**Human HEK293T cell extract proteins captured by phosphonate S65 NEDD8 versus empty beads**

To mimic S65-phosphorylated NEDD8 without losing the phosphate to cellular phosphatases, serine 65 was replaced by a non-hydrolyzable phosphonate analogue. This Strep-tagged NEDD8 was immobilized on beads and incubated with whole-cell extract of HEK293T cells. Bound proteins were measured by label-free mass spectrometry against empty beads.

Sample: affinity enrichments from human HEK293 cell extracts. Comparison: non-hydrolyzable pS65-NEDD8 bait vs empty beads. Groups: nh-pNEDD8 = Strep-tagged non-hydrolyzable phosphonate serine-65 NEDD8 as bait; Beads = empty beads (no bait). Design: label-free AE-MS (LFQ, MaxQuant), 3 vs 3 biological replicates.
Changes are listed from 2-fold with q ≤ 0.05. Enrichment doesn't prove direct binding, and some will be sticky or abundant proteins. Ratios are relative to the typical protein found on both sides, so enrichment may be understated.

Of 363 proteins tested, 23 were enriched.

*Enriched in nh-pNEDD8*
- NAE1 NEDD8-activating enzyme E1 regulatory subunit  63000x, 3/3 agree
- UBA3 NEDD8-activating enzyme E1 catalytic subunit  23000x, 3/3 agree
- UBE2M NEDD8-conjugating enzyme Ubc12  5100x, 3/3 agree
- CUL2 Cullin-2  230x, 3/3 agree
- UCHL3 Ubiquitin carboxyl-terminal hydrolase isozyme L3  170x, 3/3 agree
- USP5 Ubiquitin carboxyl-terminal hydrolase 5  150x, 3/3 agree
- HSPA4L Heat shock 70 kDa protein 4L  110x, 3/3 agree
- UCHL1 Ubiquitin carboxyl-terminal hydrolase isozyme L1  110x, 3/3 agree
- HSPA4 Heat shock 70 kDa protein 4  80x, 3/3 agree
- OTUB1 Ubiquitin thioesterase OTUB1  40x, 3/3 agree
- HSPA1B/HSPA1A Heat shock 70 kDa protein 1B  24x, 3/3 agree
- HSPH1 Heat shock protein 105 kDa  14x, 3/3 agree
- COPS2 COP9 signalosome complex subunit 2  9.9x, 3/3 agree
- CUL3 Cullin-3  8.7x, 3/3 agree
- HSPA8 Heat shock cognate 71 kDa protein  8.5x, 3/3 agree
- ELOB Elongin-B  8x, 3/3 agree
- COPS4 COP9 signalosome complex subunit 4  7.7x, 3/3 agree
- GPS1 COP9 signalosome complex subunit 1  7.7x, 3/3 agree
- ELOC Elongin-C  6.3x, 3/3 agree
- COPS6 COP9 signalosome complex subunit 6  5.1x, 3/3 agree
- HSPA9 Stress-70 protein, mitochondrial  4.2x, 3/3 agree
- PSMC4 26S proteasome regulatory subunit 6B  3x, 3/3 agree
- HSPA5 Endoplasmic reticulum chaperone BiP  2.7x, 3/3 agree

Besides the NEDD8 activating and conjugating enzymes, cullins and COP9 signalosome subunits, this bait pulls down many HSP70-family chaperones: HSPA4L, HSPA4, HSPA1A/B, HSPH1, HSPA8, the mitochondrial HSPA9 and the ER chaperone BiP. Because the bait is a lysate-based capture, chaperones from different compartments can bind after cell lysis.